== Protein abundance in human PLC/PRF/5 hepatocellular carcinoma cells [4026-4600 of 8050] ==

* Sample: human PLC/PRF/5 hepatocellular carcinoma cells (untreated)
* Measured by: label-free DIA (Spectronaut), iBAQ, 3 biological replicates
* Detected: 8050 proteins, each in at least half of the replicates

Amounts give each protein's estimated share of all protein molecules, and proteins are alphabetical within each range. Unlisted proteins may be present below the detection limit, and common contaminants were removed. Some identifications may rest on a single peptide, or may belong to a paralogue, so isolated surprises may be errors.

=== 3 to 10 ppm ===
* ABCB10, ATP-binding cassette sub-family B member 10, mitochondrial
* ABCC4, ATP-binding cassette sub-family C member 4
* ACAD8, Isobutyryl-CoA dehydrogenase, mitochondrial
* ACOT11, Acyl-coenzyme A thioesterase 11
* ACOT8, Acyl-coenzyme A thioesterase 8
* ACSS1, Acetyl-coenzyme A synthetase 2-like, mitochondrial
* ADAM9, Disintegrin and metalloproteinase domain-containing protein 9
* ADGRE5, Adhesion G protein-coupled receptor E5
* AIRIM, AFG2-interacting ribosome maturation factor
* AK5, Adenylate kinase isoenzyme 5
* AKT1, RAC-alpha serine/threonine-protein kinase
* ALKBH4, Alpha-ketoglutarate-dependent dioxygenase alkB homolog 4
* ANAPC2, Anaphase-promoting complex subunit 2
* ANAPC5, Anaphase-promoting complex subunit 5
* ANKFY1, Rabankyrin-5
* ANKLE2, Ankyrin repeat and LEM domain-containing protein 2
* ANKRD28, Serine/threonine-protein phosphatase 6 regulatory ankyrin repeat subunit A
* ANKZF1, tRNA endonuclease ANKZF1
* ANXA9, Annexin A9
* AP3M2, AP-3 complex subunit mu-2
* AP4S1, AP-4 complex subunit sigma-1
* APOL2, Apolipoprotein L2
* APPL2, DCC-interacting protein 13-beta
* APTX, Aprataxin
* ARHGAP17, Rho GTPase-activating protein 17
* ARHGAP27, Rho GTPase-activating protein 27
* ARHGAP29, Rho GTPase-activating protein 29
* ARHGEF7, Rho guanine nucleotide exchange factor 7
* ARID1A, AT-rich interactive domain-containing protein 1A
* ARL15, ADP-ribosylation factor-like protein 15
* ARMC8, Armadillo repeat-containing protein 8
* ARPC1A, Actin-related protein 2/3 complex subunit 1A
* ARRB2, Beta-arrestin-2
* ARSA, Arylsulfatase A
* ARV1, Protein ARV1
* ASCC1, Activating signal cointegrator 1 complex subunit 1
* ASCC3, Activating signal cointegrator 1 complex subunit 3
* ASH2L, Set1/Ash2 histone methyltransferase complex subunit ASH2
* ATG4B, Cysteine protease ATG4B
* ATG9A, Autophagy-related protein 9A
* ATP11A, Phospholipid-transporting ATPase IH
* ATP2C1, Calcium-transporting ATPase type 2C member 1
* ATP6V0A2, V-type proton ATPase 116 kDa subunit a 2
* ATXN3, Ataxin-3
* ATXN7L3B, Ataxin-7-like protein 3B
* AUH, Methylglutaconyl-CoA hydratase, mitochondrial
* AVEN, Cell death regulator Aven
* B4GAT1, Beta-1,4-glucuronyltransferase 1
* BABAM1, BRISC and BRCA1-A complex member 1
* BCKDHB, 2-oxoisovalerate dehydrogenase subunit beta, mitochondrial
* BCKDK, Branched-chain alpha-ketoacid dehydrogenase kinase
* BET1L, BET1-like protein
* BIN3, Bridging integrator 3
* BIRC6, Dual E2 ubiquitin-conjugating enzyme/E3 ubiquitin-protein ligase BIRC6
* BLOC1S5, Biogenesis of lysosome-related organelles complex 1 subunit 5
* BOD1, Biorientation of chromosomes in cell division protein 1
* BORCS6, BLOC-1-related complex subunit 6
* BORCS7, BLOC-1-related complex subunit 7
* BRAT1, Integrator complex assembly factor BRAT1
* BST2, Bone marrow stromal antigen 2
* C11orf68, UPF0696 protein C11orf68
* C1orf198, Uncharacterized protein C1orf198
* C1orf52, UPF0690 protein C1orf52
* C2CD5, C2 domain-containing protein 5
* C4orf36, Uncharacterized protein C4orf36
* CALCOCO2, Calcium-binding and coiled-coil domain-containing protein 2
* CAMLG, Guided entry of tail-anchored proteins factor CAMLG
* CAPN7, Calpain-7
* CARNMT1, Carnosine N-methyltransferase
* CASK, Peripheral plasma membrane protein CASK
* CCDC167, Coiled-coil domain-containing protein 167
* CCDC97, Coiled-coil domain-containing protein 97
* CCPG1, Cell cycle progression protein 1
* CDCA5, Sororin
* CDCA8, Borealin
* CDK5RAP1, Mitochondrial tRNA methylthiotransferase CDK5RAP1
* CDKN2A, Cyclin-dependent kinase inhibitor 2A
* CDS2, Phosphatidate cytidylyltransferase 2
* CENATAC, Centrosomal AT-AC splicing factor
* CEP55, Centrosomal protein of 55 kDa
* CERT1, Ceramide transfer protein
* CETN2, Centrin-2
* CHAC2, Glutathione-specific gamma-glutamylcyclotransferase 2
* CHAMP1, Chromosome alignment-maintaining phosphoprotein 1
* CHD8, Chromodomain-helicase-DNA-binding protein 8
* CHDH, Choline dehydrogenase, mitochondrial
* CHM, Rab proteins geranylgeranyltransferase component A 1
* CLCC1, Chloride channel CLIC-like protein 1
* CLK1, Dual specificity protein kinase CLK1
* CLN5, Bis(monoacylglycero)phosphate synthase CLN5
* CMC4, Cx9C motif-containing protein 4
* CMTM6, CKLF-like MARVEL transmembrane domain-containing protein 6
* CNNM3, Metal transporter CNNM3
* COMMD1, COMM domain-containing protein 1
* COMMD10, COMM domain-containing protein 10
* COMMD6, COMM domain-containing protein 6
* COQ9, Ubiquinone biosynthesis protein COQ9, mitochondrial
* COX19, Cytochrome c oxidase assembly protein COX19
* CRADD, Death domain-containing protein CRADD
* CRELD2, Protein disulfide isomerase CRELD2
* CROT, Peroxisomal carnitine O-octanoyltransferase
* CRYM, Ketimine reductase mu-crystallin
* CSNK1G3, Casein kinase I isoform gamma-3
* CTDSPL2, CTD small phosphatase-like protein 2
* CUX1, Protein CASP
* CWC27, Spliceosome-associated protein CWC27 homolog
* CWF19L2, CWF19-like protein 2
* CXorf38, Uncharacterized protein CXorf38
* CYBC1, Cytochrome b-245 chaperone 1
* CYTH1, Cytohesin-1
* DAXX, Death domain-associated protein 6
* DBR1, Lariat debranching enzyme
* DCAF6, DDB1- and CUL4-associated factor 6
* DCDC2, Doublecortin domain-containing protein 2
* DDX20, Probable ATP-dependent RNA helicase DDX20
* DDX51, ATP-dependent RNA helicase DDX51
* DDX55, ATP-dependent RNA helicase DDX55
* DHTKD1, 2-oxoadipate dehydrogenase complex component E1
* DHX33, ATP-dependent RNA helicase DHX33
* DICER1, Endoribonuclease Dicer
* DIDO1, Death-inducer obliterator 1
* DMAC2, Distal membrane-arm assembly complex protein 2
* DMAP1, DNA methyltransferase 1-associated protein 1
* DNAJC16, DnaJ homolog subfamily C member 16
* DNAJC21, DnaJ homolog subfamily C member 21
* DPH6, Diphthine--ammonia ligase
* DSCC1, Sister chromatid cohesion protein DCC1
* DUS2, tRNA-dihydrouridine(20) synthase [NAD(P)+]-like
* DYNLT3, Dynein light chain Tctex-type 3
* ECE1, Endothelin-converting enzyme 1
* EDEM3, ER degradation-enhancing alpha-mannosidase-like protein 3
* EEF2K, Eukaryotic elongation factor 2 kinase
* EEPD1, Endonuclease/exonuclease/phosphatase family domain-containing protein 1
* EHD2, EH domain-containing protein 2
* EIF1B, Eukaryotic translation initiation factor 1b
* ELL2, RNA polymerase II elongation factor ELL2
* ELMO2, Engulfment and cell motility protein 2
* ELP2, Elongator complex protein 2
* EMC10, ER membrane protein complex subunit 10
* EML2, Echinoderm microtubule-associated protein-like 2
* EML3, Echinoderm microtubule-associated protein-like 3
* ENO3, Beta-enolase
* EPB41L1, Band 4.1-like protein 1
* EPB41L5, Band 4.1-like protein 5
* EPHA2, Ephrin type-A receptor 2
* ERBIN, Erbin
* ERCC2, General transcription and DNA repair factor IIH helicase subunit XPD
* ERCC3, General transcription and DNA repair factor IIH helicase/translocase subunit XPB
* ERCC4, DNA repair endonuclease XPF
* ERF, ETS domain-containing transcription factor ERF
* ERGIC2, Endoplasmic reticulum-Golgi intermediate compartment protein 2
* EXD2, Exonuclease 3'-5' domain-containing protein 2
* EXOC8, Exocyst complex component 8
* F8A1, 40-kDa huntingtin-associated protein
* FADS2, Acyl-CoA 6-desaturase
* FAM210A, Protein FAM210A
* FAM241B, Protein FAM241B
* FAM32A, Protein FAM32A
* FAM3A, Protein FAM3A
* FAM50B, Protein FAM50B
* FAM83D, Protein FAM83D
* FAM83H, Protein FAM83H
* FASTKD2, FAST kinase domain-containing protein 2, mitochondrial
* FCF1, rRNA-processing protein FCF1 homolog
* FCGRT, IgG receptor FcRn large subunit p51
* FCHO2, F-BAR domain only protein 2
* FERMT1, Fermitin family homolog 1
* FHIP2A, FHF complex subunit HOOK interacting protein 2A
* FIBP, Acidic fibroblast growth factor intracellular-binding protein
* FKBP15, FK506-binding protein 15
* FKBP1B, Peptidyl-prolyl cis-trans isomerase FKBP1B
* FMC1, Protein FMC1 homolog
* FN1, Fibronectin
* FNBP1, Formin-binding protein 1
* FNBP4, Formin-binding protein 4
* FOXK1, Forkhead box protein K1
* FPGT, Fucose-1-phosphate guanylyltransferase
* FRG1, Protein FRG1
* FRK, Tyrosine-protein kinase FRK
* FTCD, Formimidoyltransferase-cyclodeaminase
* FUNDC2, FUN14 domain-containing protein 2
* GABARAPL1, Gamma-aminobutyric acid receptor-associated protein-like 1
* GALNT10, Polypeptide N-acetylgalactosaminyltransferase 10
* GATC, Glutamyl-tRNA(Gln) amidotransferase subunit C, mitochondrial
* GCSH, Glycine cleavage system H protein, mitochondrial
* GEM, GTP-binding protein GEM
* GFER, FAD-linked sulfhydryl oxidase ALR
* GFM2, Ribosome-releasing factor 2, mitochondrial
* GID8, Glucose-induced degradation protein 8 homolog
* GINS1, DNA replication complex GINS protein PSF1
* GINS4, DNA replication complex GINS protein SLD5
* GJA1, Gap junction alpha-1 protein
* GLT8D1, Glycosyltransferase 8 domain-containing protein 1
* GLYCTK, Glycerate kinase
* GNAQ, Guanine nucleotide-binding protein G(q) subunit alpha
* GOLGA1, Golgin subfamily A member 1
* GOLM1, Golgi membrane protein 1
* GPR108, Protein GPR108
* GPX2, Glutathione peroxidase 2
* GRB7, Growth factor receptor-bound protein 7
* GRTP1, Growth hormone-regulated TBC protein 1
* GTF2A2, Transcription initiation factor IIA subunit 2
* GTF2E1, General transcription factor IIE subunit 1
* GTF2H2, General transcription factor IIH subunit 2
* GTF2H3, General transcription factor IIH subunit 3
* GTF3C4, General transcription factor 3C polypeptide 4
* GUF1, Translation factor GUF1, mitochondrial
* HAL, Histidine ammonia-lyase
* HECTD3, E3 ubiquitin-protein ligase HECTD3
* HIP1, Huntingtin-interacting protein 1
* HLA-DMB, HLA class II histocompatibility antigen, DM beta chain
* HLCS, Biotin--protein ligase
* HNF1A, Hepatocyte nuclear factor 1-alpha
* HOOK1, Protein Hook homolog 1
* HPS6, BLOC-2 complex member HPS6
* HSCB, Iron-sulfur cluster co-chaperone protein HscB
* HSP90AA4P, Putative heat shock protein HSP 90-alpha A4
* HSP90AA5P, Putative heat shock protein HSP 90-alpha A5
* HTT, Huntingtin
* HYI, Putative hydroxypyruvate isomerase
* ICMT, Protein-S-isoprenylcysteine O-methyltransferase
* ID1, DNA-binding protein inhibitor ID-1
* IGSF3, Immunoglobulin superfamily member 3
* IMPDH1, Inosine-5'-monophosphate dehydrogenase 1
* INTS11, Integrator complex subunit 11
* INTS3, Integrator complex subunit 3
* ISY1, Pre-mRNA-splicing factor ISY1 homolog
* ITPK1, Inositol-tetrakisphosphate 1-kinase
* ITSN1, Intersectin-1
* KANK2, KN motif and ankyrin repeat domain-containing protein 2
* KCMF1, E3 ubiquitin-protein ligase KCMF1
* KCT2, Keratinocyte-associated transmembrane protein 2
* KDELR3, ER lumen protein-retaining receptor 3
* KDM2A, Lysine-specific demethylase 2A
* KDM3B, Lysine-specific demethylase 3B
* KDM8, Bifunctional peptidase and arginyl-hydroxylase JMJD5
* KEAP1, Kelch-like ECH-associated protein 1
* KIF23, Kinesin-like protein KIF23
* KIF3B, Kinesin-like protein KIF3B
* KMT2E, Inactive histone-lysine N-methyltransferase 2E
* KNOP1, Lysine-rich nucleolar protein 1
* KRTCAP2, Dolichyl-diphosphooligosaccharide--protein glycosyltransferase subunit KCP2
* LAMA5, Laminin subunit alpha-5
* LAMB2, Laminin subunit beta-2
* LDLR, Low-density lipoprotein receptor
* LGALS8, Galectin-8
* LIG1, DNA ligase 1
* LIG4, DNA ligase 4
* LMF2, Lipase maturation factor 2
* LONP2, Lon protease homolog 2, peroxisomal
* LPCAT2, Lysophosphatidylcholine acyltransferase 2
* LPCAT3, Lysophospholipid acyltransferase 5
* LRBA, Lipopolysaccharide-responsive and beige-like anchor protein
* LRCH3, DISP complex protein LRCH3
* LRCH4, Leucine-rich repeat and calponin homology domain-containing protein 4
* LSM5, U6 snRNA-associated Sm-like protein LSm5
* LTN1, E3 ubiquitin-protein ligase listerin
* LZTFL1, Leucine zipper transcription factor-like protein 1
* MAD1L1, Mitotic spindle assembly checkpoint protein MAD1
* MAEA, E3 ubiquitin-protein transferase MAEA
* MAFG, Transcription factor MafG
* MALT1, Mucosa-associated lymphoid tissue lymphoma translocation protein 1
* MAN1A2, Mannosyl-oligosaccharide 1,2-alpha-mannosidase IB
* MAN2C1, Alpha-mannosidase 2C1
* MANBA, Beta-mannosidase
* MARS2, Methionine--tRNA ligase, mitochondrial
* MAX, Protein max
* MBTPS2, Membrane-bound transcription factor site-2 protease
* MCAT, Malonyl-CoA-acyl carrier protein transacylase, mitochondrial
* MCEE, Methylmalonyl-CoA epimerase, mitochondrial
* MCRIP2, MAPK regulated corepressor interacting protein 2
* MECP2, Methyl-CpG-binding protein 2
* MED15, Mediator of RNA polymerase II transcription subunit 15
* MED17, Mediator of RNA polymerase II transcription subunit 17
* METTL16, RNA N(6)-adenosine-methyltransferase METTL16
* METTL2A, tRNA N(3)-cytidine methyltransferase METTL2A
* METTL9, Protein-L-histidine N-pros-methyltransferase
* MIA2, Melanoma inhibitory activity protein 2
* MIA3, Transport and Golgi organization protein 1 homolog
* MITD1, MIT domain-containing protein 1
* MKLN1, Muskelin
* MLPH, Melanophilin
* MLST8, Target of rapamycin complex subunit LST8
* MNAT1, CDK-activating kinase assembly factor MAT1
* MOCOS, Molybdenum cofactor sulfurase
* MPC1, Mitochondrial pyruvate carrier 1
* MPHOSPH8, M-phase phosphoprotein 8
* MPRIP, Myosin phosphatase Rho-interacting protein
* MPZL2, Myelin protein zero-like protein 2
* MRPL51, Large ribosomal subunit protein mL51
* MRPS18C, Small ribosomal subunit protein bS18m
* MSRB2, Methionine-R-sulfoxide reductase B2, mitochondrial
* MSRB3, Methionine-R-sulfoxide reductase B3
* MT-ND3, NADH-ubiquinone oxidoreductase chain 3
* MTA1, Metastasis-associated protein MTA1
* MTARC2, Mitochondrial amidoxime reducing component 2
* MTERF3, Transcription termination factor 3, mitochondrial
* MTHFR, Methylenetetrahydrofolate reductase (NADPH)
* MTRR, Methionine synthase reductase
* MVB12A, Multivesicular body subunit 12A
* MYO1A, Unconventional myosin-Ia
* NADSYN1, Glutamine-dependent NAD(+) synthetase
* NAT8, N-acetyltransferase 8
* NCBP2AS2, Protein NCBP2AS2
* NDUFB2, NADH dehydrogenase [ubiquinone] 1 beta subcomplex subunit 2, mitochondrial
* NEDD4L, E3 ubiquitin-protein ligase NEDD4-like
* NFKBIB, NF-kappa-B inhibitor beta
* NFYC, Nuclear transcription factor Y subunit gamma
* NHLRC3, NHL repeat-containing protein 3
* NHSL3, NHS-like protein 3
* NKAP, NF-kappa-B-activating protein
* NKIRAS2, NF-kappa-B inhibitor-interacting Ras-like protein 2
* NKTR, NK-tumor recognition protein
* NLRP7, NACHT, LRR and PYD domains-containing protein 7
* NME4, Nucleoside diphosphate kinase, mitochondrial
* NMES1, Normal mucosa of esophagus-specific gene 1 protein
* NMRAL1, NmrA-like family domain-containing protein 1
* NOL12, Nucleolar protein 12
* NR2F6, Nuclear receptor subfamily 2 group F member 6
* NR3C1, Glucocorticoid receptor
* NT5C3B, 7-methylguanosine phosphate-specific 5'-nucleotidase
* NT5DC2, 5'-nucleotidase domain-containing protein 2
* NT5DC3, 5'-nucleotidase domain-containing protein 3
* NUCKS1, Nuclear ubiquitous casein and cyclin-dependent kinase substrate 1
* NUDCD3, NudC domain-containing protein 3
* NUDT14, Uridine diphosphate glucose pyrophosphatase NUDT14
* NUDT16L1, Tudor-interacting repair regulator protein
* NUDT8, Mitochondrial coenzyme A diphosphatase NUDT8
* NVL, Nuclear valosin-containing protein-like
* ODC1, Ornithine decarboxylase
* OPLAH, 5-oxoprolinase
* ORMDL3, ORM1-like protein 3
* OSBPL2, Oxysterol-binding protein-related protein 2
* OSGEPL1, tRNA N6-adenosine threonylcarbamoyltransferase, mitochondrial
* OTUD7B, OTU domain-containing protein 7B
* OXSM, 3-oxoacyl-[acyl-carrier-protein] synthase, mitochondrial
* P2RX4, P2X purinoceptor 4
* P3H2, Prolyl 3-hydroxylase 2
* PACS1, Phosphofurin acidic cluster sorting protein 1
* PALLD, Palladin
* PALM2AKAP2, PALM2-AKAP2 fusion protein
* PARL, Presenilin-associated rhomboid-like protein, mitochondrial
* PARS2, Probable proline--tRNA ligase, mitochondrial
* PARVB, Beta-parvin
* PDCD4, Programmed cell death protein 4
* PDF, Peptide deformylase, mitochondrial
* PDP1, [Pyruvate dehydrogenase [acetyl-transferring]]-phosphatase 1, mitochondrial
* PDRG1, p53 and DNA damage-regulated protein 1
* PDS5B, Sister chromatid cohesion protein PDS5 homolog B
* PEX13, Peroxisomal membrane protein PEX13
* PEX3, Peroxisomal biogenesis factor 3
* PEX6, Peroxisomal ATPase PEX6
* PFKFB2, 6-phosphofructo-2-kinase/fructose-2,6-bisphosphatase 2
* PFN3, Profilin-3
* PGGT1B, Geranylgeranyl transferase type-1 subunit beta
* PGK2, Phosphoglycerate kinase 2
* PHLDA2, Pleckstrin homology-like domain family A member 2
* PHLDB1, Pleckstrin homology-like domain family B member 1
* PIK3C3, Phosphatidylinositol 3-kinase catalytic subunit type 3
* PIK3R4, Phosphoinositide 3-kinase regulatory subunit 4
* PIP4P1, Type 1 phosphatidylinositol 4,5-bisphosphate 4-phosphatase
* PLAAT3, Phospholipase A and acyltransferase 3
* PLCD3, 1-phosphatidylinositol 4,5-bisphosphate phosphodiesterase delta-3
* PLCG1, 1-phosphatidylinositol 4,5-bisphosphate phosphodiesterase gamma-1
* PLEKHF2, Pleckstrin homology domain-containing family F member 2
* PLGRKT, Plasminogen receptor (KT)
* PLK1, Serine/threonine-protein kinase PLK1
* PML, Protein PML
* PNKD, Probable thioesterase PNKD
* PNPLA4, Patatin-like phospholipase domain-containing protein 4
* PNPLA6, Patatin-like phospholipase domain-containing protein 6
* POFUT2, GDP-fucose protein O-fucosyltransferase 2
* POGZ, Pogo transposable element with ZNF domain
* POLR1A, DNA-directed RNA polymerase I subunit RPA1
* POLR3C, DNA-directed RNA polymerase III subunit RPC3
* POLR3G, DNA-directed RNA polymerase III subunit RPC7
* POLR3K, DNA-directed RNA polymerase III subunit RPC10
* POLRMT, DNA-directed RNA polymerase, mitochondrial
* POM121C, Nuclear envelope pore membrane protein POM 121C
* POMK, Protein O-mannose kinase
* PPIP5K2, Inositol hexakisphosphate and diphosphoinositol-pentakisphosphate kinase 2
* PPL, Periplakin
* PPM1F, Protein phosphatase 1F
* PPM1H, Protein phosphatase 1H
* PPP1R21, Protein phosphatase 1 regulatory subunit 21
* PPP1R9B, Neurabin-2
* PPP2CA, Serine/threonine-protein phosphatase 2A catalytic subunit alpha isoform
* PPP3CA, Protein phosphatase 3 catalytic subunit alpha
* PPP4R3A, Serine/threonine-protein phosphatase 4 regulatory subunit 3A
* PPP4R3B, Serine/threonine-protein phosphatase 4 regulatory subunit 3B
* PPT2, Lysosomal thioesterase PPT2
* PRKACB, cAMP-dependent protein kinase catalytic subunit beta
* PRKCA, Protein kinase C alpha type
* PRKRIP1, PRKR-interacting protein 1
* PRNP, Major prion protein
* PSEN1, Presenilin-1
* PSMB9, Proteasome subunit beta type-9
* PTCD1, Pentatricopeptide repeat-containing protein 1, mitochondrial
* PTGR2, Prostaglandin reductase 2
* PTPN6, Tyrosine-protein phosphatase non-receptor type 6
* PTPRF, Receptor-type tyrosine-protein phosphatase F
* PTRH1, Peptidyl-tRNA hydrolase
* PVR, Poliovirus receptor
* PXMP2, Peroxisomal membrane protein 2
* PXN, Paxillin
* QSOX2, Sulfhydryl oxidase 2
* RAB11FIP5, Rab11 family-interacting protein 5
* RAB6C, Ras-related protein Rab-6C
* RANBP10, Ran-binding protein 10
* RASA1, Ras GTPase-activating protein 1
* RBM33, RNA-binding protein 33
* RBM6, RNA-binding protein 6
* RCOR1, REST corepressor 1
* REEP4, Receptor expression-enhancing protein 4
* RELCH, RAB11-binding protein RELCH
* RELL1, RELT-like protein 1
* RFT1, Man(5)GlcNAc(2)-PP-dolichol translocation protein RFT1
* RGN, Regucalcin
* RHOT1, Mitochondrial Rho GTPase 1
* RIF1, Telomere-associated protein RIF1
* RIGI, Antiviral innate immune response receptor RIG-I
* RMND1, Required for meiotic nuclear division protein 1 homolog
* RNASEH1, Ribonuclease H1
* RNF126, E3 ubiquitin-protein ligase RNF126
* RNF169, E3 ubiquitin-protein ligase RNF169
* RNGTT, mRNA-capping enzyme
* RPAP1, RNA polymerase II-associated protein 1
* RPL22L1, Ribosomal protein eL22-like
* RPS6KA5, Ribosomal protein S6 kinase alpha-5
* RPS6KB1, Ribosomal protein S6 kinase beta-1
* RPUSD2, Pseudouridylate synthase RPUSD2
* RRAS2, Ras-related protein R-Ras2
* RSF1, Remodeling and spacing factor 1
* RSRC1, Serine/Arginine-related protein 53
* RWDD1, RWD domain-containing protein 1
* SARDH, Sarcosine dehydrogenase, mitochondrial
* SCAF11, Protein SCAF11
* SCLY, Selenocysteine lyase
* SCML2, Sex comb on midleg-like protein 2
* SCRN3, Secernin-3
* SDAD1, Protein SDA1 homolog
* SDCBP2, Syntenin-2
* SEC14L1, SEC14-like protein 1
* SELENOF, Selenoprotein F
* SELENOM, Selenoprotein M
* SEPTIN8, Septin-8
* SERPING1, Plasma protease C1 inhibitor
* SESTD1, SEC14 domain and spectrin repeat-containing protein 1
* SFSWAP, Splicing factor, suppressor of white-apricot homolog
* SHC1, SHC-transforming protein 1
* SHCBP1, SHC SH2 domain-binding protein 1
* SHPK, Sedoheptulokinase
* SLBP, Histone RNA hairpin-binding protein
* SLC25A35, Solute carrier family 25 member 35
* SLC29A1, Equilibrative nucleoside transporter 1
* SMAD3, Mothers against decapentaplegic homolog 3
* SMAD4, Mothers against decapentaplegic homolog 4
* SMG8, Nonsense-mediated mRNA decay factor SMG8
* SNX24, Sorting nexin-24
* SNX8, Sorting nexin-8
* SORT1, Sortilin
* SPAG1, Sperm-associated antigen 1
* SPATS2, Spermatogenesis-associated serine-rich protein 2
* SPC25, Kinetochore protein Spc25
* SPECC1L, Cytospin-A
* SPG21, Maspardin
* SPIN1, Spindlin-1
* SPPL2A, Signal peptide peptidase-like 2A
* SPPL2C, Signal peptide peptidase-like 2C
* SRBD1, S1 RNA-binding domain-containing protein 1
* SRSF4, Serine/arginine-rich splicing factor 4
* STAG2, Cohesin subunit SA-2
* STAP2, Signal-transducing adaptor protein 2
* STARD3NL, STARD3 N-terminal-like protein
* STARD7, StAR-related lipid transfer protein 7, mitochondrial
* STAT2, Signal transducer and activator of transcription 2
* STAT6, Signal transducer and activator of transcription 6
* STBD1, Starch-binding domain-containing protein 1
* STK17A, Serine/threonine-protein kinase 17A
* STRIP1, Striatin-interacting protein 1
* STX18, Syntaxin-18
* STX8, Syntaxin-8
* STXBP4, Syntaxin-binding protein 4
* STXBP5, Syntaxin-binding protein 5
* SUDS3, Sin3 histone deacetylase corepressor complex component SDS3
* SUN1, SUN domain-containing protein 1
* SUN2, SUN domain-containing protein 2
* SURF6, Surfeit locus protein 6
* SUZ12, Polycomb protein SUZ12
* SVIL, Supervillin
* SVIP, Small VCP/p97-interacting protein
* SYNGR1, Synaptogyrin-1
* SYNJ2, Synaptojanin-2
* SYVN1, E3 ubiquitin-protein ligase synoviolin
* TACC3, Transforming acidic coiled-coil-containing protein 3
* TAF15, TATA-binding protein-associated factor 2N
* TAOK1, Serine/threonine-protein kinase TAO1
* TARBP2, RISC-loading complex subunit TARBP2
* TBC1D22A, TBC1 domain family member 22A
* TBC1D9B, TBC1 domain family member 9B
* TBCEL, Tubulin-specific chaperone cofactor E-like protein
* TBP, TATA-box-binding protein
* TERF2IP, Telomeric repeat-binding factor 2-interacting protein 1
* TEX36, Testis-expressed protein 36
* TFCP2, Alpha-globin transcription factor CP2
* TGOLN2, Trans-Golgi network integral membrane protein 2
* THG1L, Probable tRNA(His) guanylyltransferase
* TM9SF1, Transmembrane 9 superfamily member 1
* TMEM209, Transmembrane protein 209
* TMEM50B, Transmembrane protein 50B
* TMEM87A, Transmembrane protein 87A
* TMF1, TATA element modulatory factor
* TMTC3, Protein O-mannosyl-transferase TMTC3
* TMX4, Thioredoxin-related transmembrane protein 4
* TNS1, Tensin-1
* TP53BP2, Apoptosis-stimulating of p53 protein 2
* TPRN, Taperin
* TRABD, TraB domain-containing protein
* TRAF2, TNF receptor-associated factor 2
* TRAPPC11, Trafficking protein particle complex subunit 11
* TRIM56, E3 ubiquitin-protein ligase TRIM56
* TRIP10, Cdc42-interacting protein 4
* TRPT1, tRNA 2'-phosphotransferase 1
* TSPAN13, Tetraspanin-13
* TSPYL1, Testis-specific Y-encoded-like protein 1
* TSR2, Pre-rRNA-processing protein TSR2 homolog
* TTC38, Tetratricopeptide repeat protein 38
* TTC5, Tetratricopeptide repeat protein 5
* TTK, Dual specificity protein kinase TTK
* TYW5, tRNA wybutosine-synthesizing protein 5
* UBAP1, Ubiquitin-associated protein 1
* UBE2B, Ubiquitin-conjugating enzyme E2 B
* UBE2J1, Ubiquitin-conjugating enzyme E2 J1
* UBL7, Ubiquitin-like protein 7
* UBR7, Putative E3 ubiquitin-protein ligase UBR7
* UQCC3, Ubiquinol-cytochrome-c reductase complex assembly factor 3
* UQCC5, Ubiquinol-cytochrome c reductase complex assembly factor 5
* USE1, Vesicle transport protein USE1
* USP3, Ubiquitin carboxyl-terminal hydrolase 3
* USP4, Ubiquitin carboxyl-terminal hydrolase 4
* USP47, Ubiquitin carboxyl-terminal hydrolase 47
* UTP20, Small subunit processome component 20 homolog
* UXS1, UDP-glucuronic acid decarboxylase 1
* UXT, Protein UXT
* VARS2, Valine--tRNA ligase, mitochondrial
* VCPIP1, Deubiquitinating protein VCPIP1
* VPS13C, Intermembrane lipid transfer protein VPS13C
* VPS37A, Vacuolar protein sorting-associated protein 37A
* VPS50, Syndetin
* VPS72, Vacuolar protein sorting-associated protein 72 homolog
* VWA8, von Willebrand factor A domain-containing protein 8
* WARS2, Tryptophan--tRNA ligase, mitochondrial
* WASHC2A, WASH complex subunit 2A
* WBP4, WW domain-binding protein 4
* WDR48, WD repeat-containing protein 48
* WDR62, WD repeat-containing protein 62
* WDR70, WD repeat-containing protein 70
* WTAP, Pre-mRNA-splicing regulator WTAP
* XIAP, E3 ubiquitin-protein ligase XIAP
* XXYLT1, Xyloside xylosyltransferase 1
* YIPF1, Protein YIPF1
* YOD1, Ubiquitin thioesterase OTU1
* ZBTB8OS, Protein archease
* ZC3H4, Zinc finger CCCH domain-containing protein 4
* ZC3H7B, Zinc finger CCCH domain-containing protein 7B
* ZFAND2B, AN1-type zinc finger protein 2B
* ZFAND5, AN1-type zinc finger protein 5
* ZFP36L1, mRNA decay activator protein ZFP36L1
* ZFYVE16, Zinc finger FYVE domain-containing protein 16
* ZGPAT, Zinc finger CCCH-type with G patch domain-containing protein
* ZMYM3, Zinc finger MYM-type protein 3
* ZNF511, Zinc finger protein 511
* ZNF512, Zinc finger protein 512
* ZNF830, Zinc finger protein 830
* ZNHIT2, Zinc finger HIT domain-containing protein 2